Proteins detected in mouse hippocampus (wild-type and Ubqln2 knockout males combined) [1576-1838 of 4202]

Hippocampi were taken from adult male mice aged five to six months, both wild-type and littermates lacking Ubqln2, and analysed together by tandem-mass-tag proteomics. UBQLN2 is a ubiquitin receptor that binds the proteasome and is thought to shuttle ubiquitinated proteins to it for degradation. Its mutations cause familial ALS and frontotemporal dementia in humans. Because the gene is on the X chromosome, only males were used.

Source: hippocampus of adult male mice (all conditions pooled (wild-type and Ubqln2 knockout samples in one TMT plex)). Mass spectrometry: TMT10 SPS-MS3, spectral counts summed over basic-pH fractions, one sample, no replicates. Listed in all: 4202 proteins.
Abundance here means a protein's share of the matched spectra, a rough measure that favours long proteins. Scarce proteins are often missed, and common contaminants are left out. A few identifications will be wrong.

Symbol,Name,Abundance (%)
Fsd1l,FSD1-like protein,0.019
Kiaa1549,UPF0606 protein KIAA1549,0.019
Gad2,Glutamate decarboxylase 2,0.019
Ipo4,Importin-4,0.019
Lrrc8d,Volume-regulated anion channel subunit LRRC8D,0.019
Elfn2,Protein phosphatase 1 regulatory subunit 29,0.019
Dnajc2,DnaJ homolog subfamily C member 2,0.019
Mapk3,Mitogen-activated protein kinase 3,0.019
Abcd3,ATP-binding cassette sub-family D member 3,0.019
Vps41,Vacuolar protein sorting-associated protein 41 homolog,0.019
Eif4a3,Eukaryotic initiation factor 4A-III,0.019
Hapln4,Hyaluronan and proteoglycan link protein 4,0.019
Apba1,Amyloid-beta A4 precursor protein-binding family A member 1,0.019
Vps52,Vacuolar protein sorting-associated protein 52 homolog,0.019
Nampt,Nicotinamide phosphoribosyltransferase,0.019
Acot9,"Acyl-coenzyme A thioesterase 9, mitochondrial",0.019
Adam11,Disintegrin and metalloproteinase domain-containing protein 11,0.019
Hdac6,Protein deacetylase HDAC6,0.019
Matk,Megakaryocyte-associated tyrosine-protein kinase,0.019
Tom1l2,TOM1-like protein 2,0.019
Vps33b,Vacuolar protein sorting-associated protein 33B,0.019
Stau2,Double-stranded RNA-binding protein Staufen homolog 2,0.019
Tppp3,Tubulin polymerization-promoting protein family member 3,0.019
Acox1,Peroxisomal acyl-coenzyme A oxidase 1,0.019
Tbcb,Tubulin-folding cofactor B,0.019
Mtarc2,Mitochondrial amidoxime reducing component 2,0.019
Epha7,Ephrin type-A receptor 7,0.019
Inpp1,Inositol polyphosphate 1-phosphatase,0.019
Rpl28,Large ribosomal subunit protein eL28,0.019
Tax1bp1,Tax1-binding protein 1 homolog,0.019
Ccdc92,Coiled-coil domain-containing protein 92,0.019
Mios,GATOR2 complex protein MIOS,0.019
Pdk3,"[Pyruvate dehydrogenase (acetyl-transferring)] kinase isozyme 3, mitochondrial",0.019
Cbarp,Voltage-dependent calcium channel beta subunit-associated regulatory protein,0.019
Slc25a46,Mitochondrial outer membrane protein SLC25A46,0.019
Snw1,SNW domain-containing protein 1,0.019
Dnajc10,DnaJ homolog subfamily C member 10,0.019
Ivd,"Isovaleryl-CoA dehydrogenase, mitochondrial",0.019
Nfs1,Cysteine desulfurase,0.019
Ncoa2,Nuclear receptor coactivator 2,0.019
Acaa1a,"3-ketoacyl-CoA thiolase A, peroxisomal",0.019
Dpp9,Dipeptidyl peptidase 9,0.019
Cbs,Cystathionine beta-synthase,0.019
Mtrex,Exosome RNA helicase MTR4,0.019
Kcnq5,Potassium voltage-gated channel subfamily KQT member 5,0.019
Mtmr7,Phosphatidylinositol-3-phosphate phosphatase MTMR7,0.019
Pgrmc2,Membrane-associated progesterone receptor component 2,0.019
Mettl26,Methyltransferase-like 26,0.017
Fam120c,Constitutive coactivator of PPAR-gamma-like protein 2,0.017
Aldh1b1,"Aldehyde dehydrogenase X, mitochondrial",0.017
Hnrnpll,Heterogeneous nuclear ribonucleoprotein L-like,0.017
Syngr3,Synaptogyrin-3,0.017
Sod2,"Superoxide dismutase [Mn], mitochondrial",0.017
Akap13,A-kinase anchor protein 13,0.017
Bphl,Serine hydrolase BPHL,0.017
Etfa,"Electron transfer flavoprotein subunit alpha, mitochondrial",0.017
Uchl3,Ubiquitin carboxyl-terminal hydrolase isozyme L3,0.017
Rpn2,Dolichyl-diphosphooligosaccharide--protein glycosyltransferase subunit 2,0.017
Tpd52l2,Tumor protein D54,0.017
Tbc1d8b,TBC1 domain family member 8B,0.017
Gstm7,Glutathione S-transferase Mu 7,0.017
Nptxr,Neuronal pentraxin receptor,0.017
Cdv3,Protein CDV3,0.017
Tacc1,Transforming acidic coiled-coil-containing protein 1,0.017
Nufip2,FMR1-interacting protein NUFIP2,0.017
Snrpa,U1 small nuclear ribonucleoprotein A,0.017
Ap3m2,AP-3 complex subunit mu-2,0.017
Necab2,N-terminal EF-hand calcium-binding protein 2,0.017
Calu,Calumenin,0.017
Arfip2,Arfaptin-2,0.017
Gnb5,Guanine nucleotide-binding protein subunit beta-5,0.017
Gmds,"GDP-mannose 4,6 dehydratase",0.017
Smap2,Stromal membrane-associated protein 2,0.017
Cmtr1,Cap-specific mRNA (nucleoside-2'-O-)-methyltransferase 1,0.017
Grm7,Metabotropic glutamate receptor 7,0.017
Csnk2a2,Casein kinase II subunit alpha',0.017
Acadsb,"Short/branched chain specific acyl-CoA dehydrogenase, mitochondrial",0.017
Actr10,Actin-related protein 10,0.017
Dnpep,Aspartyl aminopeptidase,0.017
S100a13,Protein S100-A13,0.017
Ndufa2,NADH dehydrogenase [ubiquinone] 1 alpha subcomplex subunit 2,0.017
Tprg1l,Tumor protein p63-regulated gene 1-like protein,0.017
Atp5pd,"ATP synthase peripheral stalk subunit d, mitochondrial",0.017
Aldh3a2,Aldehyde dehydrogenase family 3 member A2,0.017
Phpt1,14 kDa phosphohistidine phosphatase,0.017
Fbxl16,F-box/LRR-repeat protein 16,0.017
Scp2,Sterol carrier protein 2,0.017
Ak1,Adenylate kinase isoenzyme 1,0.017
Hdgf,Hepatoma-derived growth factor,0.017
Scfd1,Sec1 family domain-containing protein 1,0.017
Coq6,"Ubiquinone biosynthesis monooxygenase COQ6, mitochondrial",0.017
Itgb8,Integrin beta-8,0.017
Ncoa5,Nuclear receptor coactivator 5,0.017
Asns,Asparagine synthetase [glutamine-hydrolyzing],0.017
Tbc1d5,TBC1 domain family member 5,0.017
Aatk,Serine/threonine-protein kinase LMTK1,0.017
Atat1,Alpha-tubulin N-acetyltransferase 1,0.017
Vps36,Vacuolar protein-sorting-associated protein 36,0.017
Smarca5,SWI/SNF-related matrix-associated actin-dependent regulator of chromatin subfamily A member 5,0.017
RTRAF,"RNA transcription, translation and transport factor protein",0.017
Pcyox1,Prenylcysteine oxidase 1,0.017
Slc25a11,Mitochondrial 2-oxoglutarate/malate carrier protein,0.017
Ccdc136,Coiled-coil domain-containing protein 136,0.017
Ptges2,Prostaglandin E synthase 2,0.017
Ndufb10,NADH dehydrogenase [ubiquinone] 1 beta subcomplex subunit 10,0.017
Setd7,Histone-lysine N-methyltransferase SETD7,0.017
Syap1,Synapse-associated protein 1,0.017
Ephx1,Epoxide hydrolase 1,0.017
Lman1,Protein ERGIC-53,0.017
Acss1,"Acetyl-coenzyme A synthetase 2-like, mitochondrial",0.017
Pura,Transcriptional activator protein Pur-alpha,0.017
Eif2a,Eukaryotic translation initiation factor 2A,0.017
Cryab,Alpha-crystallin B chain,0.017
Abcb8,Mitochondrial potassium channel ATP-binding subunit,0.017
Trap1,"Heat shock protein 75 kDa, mitochondrial",0.017
Erbin,Erbin,0.017
Rapgef6,Rap guanine nucleotide exchange factor (GEF) 6,0.017
Nedd4,E3 ubiquitin-protein ligase NEDD4,0.017
Ptprf,Receptor-type tyrosine-protein phosphatase F,0.017
Ppfia1,Liprin-alpha 1,0.017
Dctn3,Dynactin subunit 3,0.017
Cdh13,Cadherin-13,0.017
Luc7l,Putative RNA-binding protein Luc7-like 1,0.017
Pcdhac2,Protocadherin alpha C2,0.017
Armt1,Damage-control phosphatase ARMT1,0.017
Pcdhgc3,Protocadherin gamma-C3,0.017
Dus3l,tRNA-dihydrouridine(47) synthase [NAD(P)(+)]-like,0.017
Setd3,Actin-histidine N-methyltransferase,0.017
Irgq,Immunity-related GTPase family Q protein,0.017
Q8CDS6,"6-phosphofructo-2-kinase/fructose-2,6-bisphosphatase 2",0.017
Ufl1,E3 UFM1-protein ligase 1,0.017
Ppp4r4,Serine/threonine-protein phosphatase 4 regulatory subunit 4,0.017
Them6,Protein THEM6,0.017
Pank4,4'-phosphopantetheine phosphatase,0.017
Ylpm1,YLP motif-containing protein 1,0.017
Pik3r2,Phosphatidylinositol 3-kinase regulatory subunit beta,0.017
Dapk1,Death-associated protein kinase 1,0.017
Slc27a1,Long-chain fatty acid transport protein 1,0.017
Pum2,Pumilio homolog 2,0.017
Ddn,Dendrin,0.017
Fsd1,Fibronectin type III and SPRY domain-containing protein 1,0.017
Rictor,Rapamycin-insensitive companion of mTOR,0.017
Atg2a,Autophagy-related protein 2 homolog A,0.017
Tmem132e,Transmembrane protein 132E,0.017
Rad21,Double-strand-break repair protein rad21 homolog,0.017
Nell2,Protein kinase C-binding protein NELL2,0.017
Shc3,SHC-transforming protein 3,0.017
Myo1d,Unconventional myosin-Id,0.017
Ift81,Intraflagellar transport protein 81 homolog,0.017
Fchsd2,F-BAR and double SH3 domains protein 2,0.017
Acsf3,"Malonate--CoA ligase ACSF3, mitochondrial",0.017
Shisa6,Protein shisa-6,0.017
Coq9,"Ubiquinone biosynthesis protein COQ9, mitochondrial",0.017
Sash1,SAM and SH3 domain-containing protein 1,0.017
Mrtfb,Myocardin-related transcription factor B,0.017
Selenbp1,Methanethiol oxidase,0.017
Sh3pxd2a,SH3 and PX domain-containing protein 2A,0.017
Map7,Ensconsin,0.017
Ubr5,E3 ubiquitin-protein ligase UBR5,0.017
Tecpr2,MKIAA0297 protein,0.017
Fdxr,"NADPH:adrenodoxin oxidoreductase, mitochondrial",0.017
Elavl3,ELAV-like protein 3,0.017
Ahctf1,Protein ELYS,0.017
Tmx3,Protein disulfide-isomerase TMX3,0.017
Armc6,Armadillo repeat-containing protein 6,0.017
Htatsf1,17S U2 SnRNP complex component HTATSF1,0.017
C2cd2l,Phospholipid transfer protein C2CD2L,0.017
Mib1,E3 ubiquitin-protein ligase MIB1,0.017
Mlec,Malectin,0.017
Nes,Nestin,0.017
Carmil1,F-actin-uncapping protein LRRC16A,0.017
Igf1r,Insulin-like growth factor 1 receptor,0.017
Eml6,Echinoderm microtubule-associated protein-like 6,0.017
Dnajc11,DnaJ homolog subfamily C member 11,0.017
Nid1,Nidogen-1,0.017
Impact,Protein IMPACT,0.017
Hap1,Huntingtin-associated protein 1,0.017
Rsf1,Remodeling and spacing factor 1,0.017
Osbpl8,Oxysterol-binding protein-related protein 8,0.017
Vipas39,Spermatogenesis-defective protein 39 homolog,0.017
Kif5a,Kinesin heavy chain isoform 5A,0.017
Cadps2,Calcium-dependent secretion activator 2,0.017
Prkag2,5'-AMP-activated protein kinase subunit gamma-2,0.017
Spats2l,SPATS2-like protein,0.017
Adar,Double-stranded RNA-specific adenosine deaminase,0.017
Il6st,Interleukin-6 receptor subunit beta,0.017
Washc4,WASH complex subunit 4,0.017
Plekha7,Pleckstrin homology domain-containing family A member 7,0.017
Pitpnm3,Membrane-associated phosphatidylinositol transfer protein 3,0.017
Puf60,Poly(U)-binding-splicing factor PUF60,0.017
Gaa,Lysosomal alpha-glucosidase,0.017
Fer,Tyrosine-protein kinase Fer,0.017
Smg6,Telomerase-binding protein EST1A,0.017
Cdh11,Cadherin-11,0.017
Umps,Uridine 5'-monophosphate synthase,0.017
Camk4,Calcium/calmodulin-dependent protein kinase type IV,0.017
Capn5,Calpain-5,0.017
Lcmt1,Leucine carboxyl methyltransferase 1,0.017
Mia2,Melanoma inhibitory activity protein 2,0.017
Neto1,Neuropilin and tolloid-like protein 1,0.017
Tbce,Tubulin-specific chaperone E,0.017
Sipa1l2,Signal-induced proliferation-associated 1-like protein 2,0.017
Nup188,Nucleoporin NUP188,0.017
Taok2,Serine/threonine-protein kinase TAO2,0.017
Kctd12,BTB/POZ domain-containing protein KCTD12,0.017
Camta2,Calmodulin-binding transcription activator 2,0.017
Stam,Signal transducing adapter molecule 1,0.017
Pi4kb,Phosphatidylinositol 4-kinase beta,0.017
Rundc3a,RUN domain-containing protein 3A,0.017
Arhgef28,Rho guanine nucleotide exchange factor 28,0.017
Scg2,Secretogranin-2,0.017
Zc3h15,Zinc finger CCCH domain-containing protein 15,0.017
Garem1,GRB2-associated and regulator of MAPK protein,0.017
Tgfbrap1,Transforming growth factor-beta receptor-associated protein 1,0.017
Gpsm1,G-protein-signaling modulator 1,0.017
Ube3c,Ubiquitin-protein ligase E3C,0.017
Agfg2,Arf-GAP domain and FG repeat-containing protein 2,0.017
Irf2bpl,Probable E3 ubiquitin-protein ligase IRF2BPL,0.017
Bzw2,eIF5-mimic protein 1,0.017
Pdxdc1,Pyridoxal-dependent decarboxylase domain-containing protein 1,0.017
Cpsf1,Cleavage and polyadenylation specificity factor subunit 1,0.017
Hycc2,Hyccin 2,0.017
Dbt,"Lipoamide acyltransferase component of branched-chain alpha-keto acid dehydrogenase complex, mitochondrial",0.017
Smcr8,Guanine nucleotide exchange protein SMCR8,0.017
Stim1,Stromal interaction molecule 1,0.017
Armc8,Armadillo repeat-containing protein 8,0.017
Api5,Apoptosis inhibitor 5,0.017
Ankmy2,Ankyrin repeat and MYND domain-containing protein 2,0.017
MBLAC2,Acyl-coenzyme A thioesterase MBLAC2,0.017
Echs1,"Enoyl-CoA hydratase, mitochondrial",0.017
Rragc,Ras-related GTP-binding protein C,0.017
Clvs1,Clavesin-1,0.017
Aldh9a1,4-trimethylaminobutyraldehyde dehydrogenase,0.017
Ptma,Prothymosin alpha,0.017
Cst3,Cystatin-C,0.017
Eef1b,Elongation factor 1-beta,0.017
Sncg,Gamma-synuclein,0.017
Tpm4,Tropomyosin alpha-4 chain,0.017
Ak4,"Adenylate kinase 4, mitochondrial",0.017
Irs2,Insulin receptor substrate 2,0.017
Cbl,E3 ubiquitin-protein ligase CBL,0.017
Jmy,Junction-mediating and -regulatory protein,0.017
Hspa14,Heat shock 70 kDa protein 14,0.017
Qrsl1,"Glutamyl-tRNA(Gln) amidotransferase subunit A, mitochondrial",0.017
Rabgef1,Rab5 GDP/GTP exchange factor,0.017
Copg2,Coatomer subunit gamma-2,0.017
Dnajc3,DnaJ homolog subfamily C member 3,0.017
Mccc1,"Methylcrotonoyl-CoA carboxylase subunit alpha, mitochondrial",0.017
Usp31,ubiquitinyl hydrolase 1,0.017
Zc3h7b,Zinc finger CCCH type containing 7B,0.017
Snx4,Sorting nexin-4,0.017
Dhrs1,Dehydrogenase/reductase SDR family member 1,0.017
Champ1,Chromosome alignment-maintaining phosphoprotein 1,0.017
Palmd,Palmdelphin,0.017
Nmral1,NmrA-like family domain-containing protein 1,0.017
Nhsl1,NHS-like protein 1,0.017
Csnk1d,Casein kinase I isoform delta,0.017
Septin2,Septin-2,0.015
Sod1,Superoxide dismutase [Cu-Zn],0.015
M6pr,Cation-dependent mannose-6-phosphate receptor,0.015
Gyg1,Glycogenin-1,0.015
Lnpk,Endoplasmic reticulum junction formation protein lunapark,0.015
Arl8a,ADP-ribosylation factor-like protein 8A,0.015